Title: Bos taurus STBD1, Starch binding domain 1

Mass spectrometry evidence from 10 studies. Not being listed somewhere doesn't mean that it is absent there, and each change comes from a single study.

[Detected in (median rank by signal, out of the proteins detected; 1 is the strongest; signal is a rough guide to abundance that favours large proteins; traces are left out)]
granulosa cells | #390 of 4100 (1 study)
testis | #460 of 4400 (1 study)
skeletal muscle | #180 of 580 (2 studies, 120 to 240)
longissimus thoracis muscle | #220 of 600 (1 study)
endometrial epithelial cells | #950 of 1700 (1 study)
corpus luteum | #1200 of 1700 (1 study)
myoblasts | #2100 of 4800 (1 study)

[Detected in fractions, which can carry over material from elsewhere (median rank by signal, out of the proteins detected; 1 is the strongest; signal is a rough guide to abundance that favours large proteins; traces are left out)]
liver, membranes | #160 of 1000 (1 study)
heart, mitochondria | #660 of 3500 (1 study)

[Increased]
corpus luteum of German Fleckvieh dairy cows | estrous cycle day 8-12 vs day 5-7 | 1.7× (n=8)
primary bovine myoblast lines derived from skeletal muscle and expanded in culture | conventional differentiation medium vs undifferentiated myoblasts in myoblast medium | 1.8× (n=2)